LDBPK_331170 (Uncharacterized protein), Leishmania donovani [E9BQ46]

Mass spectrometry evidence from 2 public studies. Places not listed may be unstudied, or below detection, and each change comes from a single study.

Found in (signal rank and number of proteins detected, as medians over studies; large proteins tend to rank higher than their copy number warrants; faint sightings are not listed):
  axenic amastigotes — rank 1300 of 2500 (1 study)
  cultured cells — rank 3800 of 5600 (1 study)

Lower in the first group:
  24 h putrescine starvation vs putrescine-supplemented 0 h [Leishmania donovani ornithine decarboxylase deletion (del-odc) promastigotes]: 1.9× (n=3)
  48 h putrescine starvation vs putrescine-supplemented 0 h [Leishmania donovani ornithine decarboxylase deletion (del-odc) promastigotes]: 2× (n=3)